Prefoldin subunit 1 (OsJ_06647), Oryza sativa

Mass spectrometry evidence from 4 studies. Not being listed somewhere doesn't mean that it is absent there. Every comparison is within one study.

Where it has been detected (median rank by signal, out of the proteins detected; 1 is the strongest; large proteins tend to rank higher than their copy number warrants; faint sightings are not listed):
• cultured cells | rank 780 of 1900 (1 study)
• seed | rank 2200 of 6000 (1 study)
• leaf | rank 3300 of 7800 (3 studies, 790 to 6900)

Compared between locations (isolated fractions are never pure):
• seed vs leaf — Oryza sativa — 1.6× higher (n=3)